# Uncharacterized protein (LOC123076868) in Triticum aestivum

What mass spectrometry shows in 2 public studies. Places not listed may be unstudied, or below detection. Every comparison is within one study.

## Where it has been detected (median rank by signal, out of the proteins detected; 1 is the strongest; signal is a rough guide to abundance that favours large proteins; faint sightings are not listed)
- root — #740 of 6100 (1 study)
- leaf — #890 of 4100 (1 study)

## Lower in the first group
- leaves of hydroponically grown wheat seedlings (cultivar Leningradskaya 6) | drought (20% PEG-6000, 8 days) vs control | 1.3× (n=3)